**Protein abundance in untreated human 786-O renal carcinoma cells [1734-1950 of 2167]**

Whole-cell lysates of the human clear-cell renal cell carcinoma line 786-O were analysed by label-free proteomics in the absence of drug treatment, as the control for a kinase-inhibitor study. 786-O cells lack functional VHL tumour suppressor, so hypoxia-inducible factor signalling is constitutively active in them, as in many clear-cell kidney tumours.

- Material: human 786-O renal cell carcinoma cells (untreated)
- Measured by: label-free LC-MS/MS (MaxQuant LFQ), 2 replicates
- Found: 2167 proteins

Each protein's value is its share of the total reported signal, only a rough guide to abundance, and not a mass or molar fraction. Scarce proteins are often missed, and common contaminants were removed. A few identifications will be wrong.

symbol	accession	protein_name	amount (ppm)	seen_in
BLMH	Q13867	Bleomycin hydrolase	14	1/2
MRPL14	Q6P1L8	Large ribosomal subunit protein uL14m	14	2/2
RTCA	O00442	RNA 3'-terminal phosphate cyclase	14	2/2
PHLDB1	Q86UU1	Pleckstrin homology-like domain family B member 1	14	1/2
MYCBP	Q99417	c-Myc-binding protein	14	1/2
MRPL38	Q96DV4	Large ribosomal subunit protein mL38	14	2/2
GGCT	O75223	Gamma-glutamylcyclotransferase	14	1/2
MRPS27	Q92552	Small ribosomal subunit protein mS27	14	2/2
PRKACB	P22694	cAMP-dependent protein kinase catalytic subunit beta	14	2/2
DLAT	P10515	Dihydrolipoyllysine-residue acetyltransferase component of pyruvate dehydrogenase complex, mitochondrial	14	1/2
RPA1	P27694	Replication protein A 70 kDa DNA-binding subunit	14	1/2
PNPT1	Q8TCS8	Polyribonucleotide nucleotidyltransferase 1, mitochondrial	14	2/2
SPC25	Q9HBM1	Kinetochore protein Spc25	14	2/2
NQO2	P16083	Ribosyldihydronicotinamide dehydrogenase [quinone]	14	1/2
GTF2F2	P13984	General transcription factor IIF subunit 2	14	1/2
DLGAP4	Q9Y2H0	Disks large-associated protein 4	14	2/2
LANCL1	O43813	Glutathione S-transferase LANCL1	14	1/2
DNTTIP2	Q5QJE6	Deoxynucleotidyltransferase terminal-interacting protein 2	14	2/2
APOL1	O14791	Apolipoprotein L1	14	1/2
PCLAF	Q15004	PCNA-associated factor	14	1/2
DAP3	P51398	Small ribosomal subunit protein mS29	14	2/2
SNX12	Q9UMY4	Sorting nexin-12	14	1/2
PIGT	Q969N2	GPI-anchor transamidase component PIGT	14	2/2
RABL3	Q5HYI8	Rab-like protein 3	14	2/2
HMOX2	P30519	Heme oxygenase 2	14	1/2
PURB	Q96QR8	Transcriptional regulator protein Pur-beta	14	2/2
STOML2	Q9UJZ1	Stomatin-like protein 2, mitochondrial	14	1/2
NDUFB10	O96000	NADH dehydrogenase [ubiquinone] 1 beta subcomplex subunit 10	14	1/2
TACC3	Q9Y6A5	Transforming acidic coiled-coil-containing protein 3	14	1/2
NUP35	Q8NFH5	Nucleoporin NUP35	14	2/2
SACM1L	Q9NTJ5	Phosphatidylinositol-3-phosphatase SAC1	14	2/2
TRANK1	O15050	TPR and ankyrin repeat-containing protein 1	14	1/2
COL4A2	P08572	Collagen alpha-2(IV) chain	14	1/2
LAMTOR3	Q9UHA4	Ragulator complex protein LAMTOR3	14	1/2
CAT	P04040	Catalase	14	1/2
SMNDC1	O75940	Survival of motor neuron-related-splicing factor 30	14	1/2
PTK2	Q05397	Focal adhesion kinase 1	14	2/2
XPO5	Q9HAV4	Exportin-5	14	2/2
PTTG1IP	P53801	Pituitary tumor-transforming gene 1 protein-interacting protein	13	1/2
TXN2	Q99757	Thioredoxin, mitochondrial	13	1/2
RBM28	Q9NW13	RNA-binding protein 28	13	2/2
CERS2	Q96G23	Ceramide synthase 2	13	1/2
TM9SF4	Q92544	Transmembrane 9 superfamily member 4	13	1/2
SELENOF	O60613	Selenoprotein F	13	2/2
SDHB	P21912	Succinate dehydrogenase [ubiquinone] iron-sulfur subunit, mitochondrial	13	1/2
ARHGEF2	Q92974	Rho guanine nucleotide exchange factor 2	13	2/2
RAPH1	Q70E73	Ras-associated and pleckstrin homology domains-containing protein 1	13	2/2
PREP	P48147	Prolyl endopeptidase	13	2/2
STXBP2	Q15833	Syntaxin-binding protein 2	13	1/2
CIAO2B	Q9Y3D0	Cytosolic iron-sulfur assembly component 2B	13	1/2
TIMM50	Q3ZCQ8	Mitochondrial import inner membrane translocase subunit TIM50	13	1/2
ITGA5	P08648	Integrin alpha-5	13	1/2
ACOX1	Q15067	Peroxisomal acyl-coenzyme A oxidase 1	13	2/2
PVR	P15151	Poliovirus receptor	13	1/2
PPP1R8	Q12972	Nuclear inhibitor of protein phosphatase 1	13	1/2
RFC5	P40937	Replication factor C subunit 5	13	1/2
PARVA	Q9NVD7	Alpha-parvin	13	2/2
NMD3	Q96D46	60S ribosomal export protein NMD3	13	1/2
GOLM1	Q8NBJ4	Golgi membrane protein 1	13	1/2
ADAM9	Q13443	Disintegrin and metalloproteinase domain-containing protein 9	13	1/2
ELOVL1	Q9BW60	Very long chain fatty acid elongase 1	13	1/2
WWTR1	Q9GZV5	WW domain-containing transcription regulator protein 1	13	1/2
DCBLD2	Q96PD2	Discoidin, CUB and LCCL domain-containing protein 2	13	1/2
TXNDC9	O14530	Thioredoxin domain-containing protein 9	13	1/2
MRPS9	P82933	Small ribosomal subunit protein uS9m	13	2/2
CLPTM1	O96005	Putative lipid scramblase CLPTM1	13	2/2
TIMM9	Q9Y5J7	Mitochondrial import inner membrane translocase subunit Tim9	12	1/2
NUP133	Q8WUM0	Nuclear pore complex protein Nup133	12	2/2
TBRG4	Q969Z0	FAST kinase domain-containing protein 4	12	1/2
NUP160	Q12769	Nuclear pore complex protein Nup160	12	1/2
UFC1	Q9Y3C8	Ubiquitin-fold modifier-conjugating enzyme 1	12	1/2
TPX2	Q9ULW0	Targeting protein for Xklp2	12	1/2
ARHGAP29	Q52LW3	Rho GTPase-activating protein 29	12	1/2
KPNA1	P52294	Importin subunit alpha-5	12	1/2
ARMT1	Q9H993	Damage-control phosphatase ARMT1	12	2/2
GPD2	P43304	Glycerol-3-phosphate dehydrogenase, mitochondrial	12	1/2
PEG10	Q86TG7	Retrotransposon-derived protein PEG10	12	1/2
FKBP9	O95302	Peptidyl-prolyl cis-trans isomerase FKBP9	12	1/2
MESD	Q14696	LRP chaperone MESD	12	1/2
NEFL	P07196	Neurofilament light polypeptide	12	2/2
CAB39/CAB39L	Q9Y376	Calcium-binding protein 39	12	1/2
RTF2	Q9BY42	Replication termination factor 2	12	2/2
NFKB2	Q00653	Nuclear factor NF-kappa-B p100 subunit	12	1/2
BTF3L4	Q96K17	Transcription factor BTF3 homolog 4	12	1/2
RPA3	P35244	Replication protein A 14 kDa subunit	12	1/2
RRP1	P56182	Ribosomal RNA processing protein 1 homolog A	12	1/2
YTHDF2	Q9Y5A9	YTH domain-containing family protein 2	12	1/2
ECH1	Q13011	Delta(3,5)-Delta(2,4)-dienoyl-CoA isomerase, mitochondrial	12	1/2
IFI16/PYHIN1	Q16666	Gamma-interferon-inducible protein 16	12	1/2
CDC123	O75794	Translation initiation factor eIF2 assembly protein	12	1/2
SZRD1	Q7Z422	SUZ RNA-binding domain-containing	12	1/2
NNT	Q13423	NAD(P) transhydrogenase, mitochondrial	12	1/2
PPM1F	P49593	Protein phosphatase 1F	12	2/2
SUN2	Q9UH99	SUN domain-containing protein 2	11	1/2
ELAC2	Q9BQ52	Zinc phosphodiesterase ELAC protein 2	11	1/2
PLBD2	Q8NHP8	Putative phospholipase B-like 2	11	1/2
UBE2V2	Q15819	Ubiquitin-conjugating enzyme E2 variant 2	11	1/2
DDRGK1	Q96HY6	DDRGK domain-containing protein 1	11	2/2
GOLGA2	Q08379	Golgin subfamily A member 2	11	2/2
RTN3	O95197	Reticulon-3	11	1/2
NUP153	P49790	Nuclear pore complex protein Nup153	11	2/2
STOM	P27105	Stomatin	11	1/2
GPX4	P36969	Phospholipid hydroperoxide glutathione peroxidase GPX4	11	1/2
CIAO1	O76071	Probable cytosolic iron-sulfur protein assembly protein CIAO1	11	1/2
CDCP1	Q9H5V8	CUB domain-containing protein 1	11	1/2
NUDT1	P36639	Oxidized purine nucleoside triphosphate hydrolase	11	1/2
BCAS2	O75934	Pre-mRNA-splicing factor SPF27	11	1/2
CTBP2	P56545	C-terminal-binding protein 2	11	1/2
KIF4A/KIF4B/KIF6	O95239	Chromosome-associated kinesin KIF4A	11	2/2
ITCH	Q96J02	E3 ubiquitin-protein ligase Itchy homolog	11	1/2
NCOA5	Q9HCD5	Nuclear receptor coactivator 5	11	1/2
CISD2	Q8N5K1	CDGSH iron-sulfur domain-containing protein 2	11	2/2
QNG1	Q5T6V5	Queuosine 5'-phosphate N-glycosylase/hydrolase	11	1/2
SPARC	P09486	SPARC	11	1/2
SS18	Q15532	Protein SSXT	11	1/2
PUM1	Q14671	Pumilio homolog 1	11	1/2
BMS1	Q14692	Ribosome biogenesis protein BMS1 homolog	11	2/2
MRPL17	Q9NRX2	Large ribosomal subunit protein bL17m	11	2/2
DDX50	Q9BQ39	ATP-dependent RNA helicase DDX50	11	1/2
MIEN1	Q9BRT3	Migration and invasion enhancer 1	11	1/2
EXOSC7	Q15024	Exosome complex component RRP42	11	1/2
SRPK1/SRPK3	Q96SB4	SRSF protein kinase 1	11	1/2
STXBP3	O00186	Syntaxin-binding protein 3	11	2/2
SEH1L	Q96EE3	Nucleoporin SEH1	11	1/2
NR3C1/NR3C2	P04150	Glucocorticoid receptor	10	2/2
P3H3	Q8IVL6	Prolyl 3-hydroxylase 3	10	1/2
DIS3	Q9Y2L1	Exosome complex exonuclease RRP44	10	1/2
ENOPH1	Q9UHY7	Enolase-phosphatase E1	10	1/2
OSBP/OSBP2	P22059	Oxysterol-binding protein 1	10	1/2
MTX2	O75431	Metaxin-2	10	1/2
PPIC	P45877	Peptidyl-prolyl cis-trans isomerase C	10	1/2
ATAD1	Q8NBU5	Outer mitochondrial transmembrane helix translocase	10	1/2
CRIP2	P52943	Cysteine-rich protein 2	10	1/2
MRC2	Q9UBG0	C-type mannose receptor 2	10	2/2
GNAI1	P63096	Guanine nucleotide-binding protein G(i) subunit alpha-1	10	1/2
ILKAP	Q9H0C8	Integrin-linked kinase-associated serine/threonine phosphatase 2C	10	1/2
ERC1/ERC2	Q8IUD2	ELKS/Rab6-interacting/CAST family member 1	10	1/2
VLDLR	P98155	Very low-density lipoprotein receptor	10	1/2
ECHDC1	Q9NTX5	Ethylmalonyl-CoA decarboxylase	10	1/2
AP1M1/AP1M2	Q9BXS5	AP-1 complex subunit mu-1	10	1/2
CAP2	P40123	Adenylyl cyclase-associated protein 2	9.9	1/2
HECTD1	Q9ULT8	E3 ubiquitin-protein ligase HECTD1	9.8	2/2
AKT1/AKT3/AKT2	P31749	RAC-alpha serine/threonine-protein kinase	9.8	1/2
DNAJC10	Q8IXB1	DnaJ homolog subfamily C member 10	9.7	1/2
C12orf57	Q99622	Protein C10	9.7	2/2
PNO1	Q9NRX1	RNA-binding protein PNO1	9.7	2/2
RAB32	Q13637	Ras-related protein Rab-32	9.6	1/2
COA4	Q9NYJ1	Cytochrome c oxidase assembly factor 4 homolog, mitochondrial	9.6	1/2
WDR18	Q9BV38	WD repeat-containing protein 18	9.6	2/2
TUBG1/TUBG2	P23258	Tubulin gamma-1 chain	9.6	1/2
STK24/STK25	Q9Y6E0	Serine/threonine-protein kinase 24	9.5	1/2
SDHAF2	Q9NX18	Succinate dehydrogenase assembly factor 2, mitochondrial	9.5	1/2
EIF2B1	Q14232	Translation initiation factor eIF2B subunit alpha	9.5	1/2
DCTN3	O75935	Dynactin subunit 3	9.4	1/2
PIP4K2A/PIP4K2B	P48426	Phosphatidylinositol 5-phosphate 4-kinase type-2 alpha	9.4	1/2
CDK11B/CDK11A	P21127	Cyclin-dependent kinase 11B	9.4	1/2
TGFB2	P61812	Transforming growth factor beta-2 proprotein	9.3	1/2
HELLS	Q9NRZ9	Lymphoid-specific helicase	9.3	2/2
EIF2B5	Q13144	Translation initiation factor eIF2B subunit epsilon	9.2	1/2
DLG1	Q12959	Disks large homolog 1	9.2	1/2
BICD2/BICD1	Q8TD16	Protein bicaudal D homolog 2	9.2	1/2
HEXB	P07686	Beta-hexosaminidase subunit beta	9.2	1/2
SYNPO	Q8N3V7	Synaptopodin	9.2	1/2
RANBP3	Q9H6Z4	Ran-binding protein 3	9.1	1/2
GCSH	P23434	Glycine cleavage system H protein, mitochondrial	9.1	1/2
FTL	P02792	Ferritin light chain	9.1	1/2
IAH1	Q2TAA2	Isoamyl acetate-hydrolyzing esterase 1 homolog	9	2/2
C3	P01024	Complement C3	9	1/2
DDX27	Q96GQ7	Probable ATP-dependent RNA helicase DDX27	9	1/2
PPP5C	P53041	Serine/threonine-protein phosphatase 5	8.9	1/2
QSOX2	Q6ZRP7	Sulfhydryl oxidase 2	8.9	1/2
ARFGAP3	Q9NP61	ADP-ribosylation factor GTPase-activating protein 3	8.9	1/2
TRIR	Q9BQ61	Telomerase RNA component interacting RNase	8.9	1/2
ABI1	Q8IZP0	Abl interactor 1	8.9	1/2
SURF6	O75683	Surfeit locus protein 6	8.8	1/2
COL4A1/COL4A5	P02462	Collagen alpha-1(IV) chain	8.8	1/2
OGT	O15294	UDP-N-acetylglucosamine--peptide N-acetylglucosaminyltransferase 110 kDa subunit	8.7	1/2
DCUN1D1	Q96GG9	DCN1-like protein 1	8.7	1/2
NOL11	Q9H8H0	Nucleolar protein 11	8.7	1/2
UBXN4	Q92575	UBX domain-containing protein 4	8.6	1/2
DCP1A	Q9NPI6	mRNA-decapping enzyme 1A	8.6	1/2
MFF	Q9GZY8	Mitochondrial fission factor	8.6	1/2
CCNB1	P14635	G2/mitotic-specific cyclin-B1	8.6	1/2
ATP5MK	Q96IX5	ATP synthase F(0) complex subunit k, mitochondrial	8.6	1/2
NUP88	Q99567	Nuclear pore complex protein Nup88	8.6	1/2
MRPS28	Q9Y2Q9	Small ribosomal subunit protein bS1m	8.5	1/2
PDS5B	Q9NTI5	Sister chromatid cohesion protein PDS5 homolog B	8.5	1/2
CARS2	Q9HA77	Probable cysteine--tRNA ligase, mitochondrial	8.5	1/2
TBC1D13	Q9NVG8	TBC1 domain family member 13	8.5	1/2
KIF11	P52732	Kinesin-like protein KIF11	8.5	1/2
OGA	O60502	Protein O-GlcNAcase	8.4	1/2
TSG101	Q99816	Tumor susceptibility gene 101 protein	8.4	1/2
AGRN	O00468	Agrin	8.3	1/2
ROCK2	O75116	Rho-associated protein kinase 2	8.3	1/2
DPM1	O60762	Dolichol-phosphate mannosyltransferase subunit 1	8.3	1/2
GPX8	Q8TED1	Probable glutathione peroxidase 8	8.3	1/2
CSTF3	Q12996	Cleavage stimulation factor subunit 3	8.2	1/2
EPS15L1	Q9UBC2	Epidermal growth factor receptor substrate 15-like 1	8.2	1/2
MEMO1	Q9Y316	Protein MEMO1	8.2	2/2
GGH	Q92820	Gamma-glutamyl hydrolase	8.1	1/2
LPCAT1	Q8NF37	Lysophosphatidylcholine acyltransferase 1	8.1	1/2
TNKS1BP1	Q9C0C2	182 kDa tankyrase-1-binding protein	8.1	1/2
VPS28	Q9UK41	Vacuolar protein sorting-associated protein 28 homolog	8	1/2
PDXDC1/PDXDC2P	Q6P996	Pyridoxal-dependent decarboxylase domain-containing protein 1	8	1/2
PDCD11	Q14690	Protein RRP5 homolog	8	1/2
MET	P08581	Hepatocyte growth factor receptor	8	1/2
SMAD3/SMAD9/SMAD5/…	P84022	Mothers against decapentaplegic homolog 3	8	1/2
VNN1	O95497	Pantetheinase	7.9	1/2
NOC2L	Q9Y3T9	Nucleolar complex protein 2 homolog	7.9	1/2
UTRN	P46939	Utrophin	7.8	1/2
WDR36	Q8NI36	WD repeat-containing protein 36	7.8	2/2
TIMM8B	Q9Y5J9	Mitochondrial import inner membrane translocase subunit Tim8 B	7.7	1/2
EIF2B4	Q9UI10	Translation initiation factor eIF2B subunit delta	7.7	1/2
NLE1	Q9NVX2	Notchless protein homolog 1	7.6	1/2
TSFM	P43897	Elongation factor Ts, mitochondrial	7.6	1/2
DDX56	Q9NY93	Probable ATP-dependent RNA helicase DDX56	7.6	1/2
LRRC40	Q9H9A6	Leucine-rich repeat-containing protein 40	7.6	1/2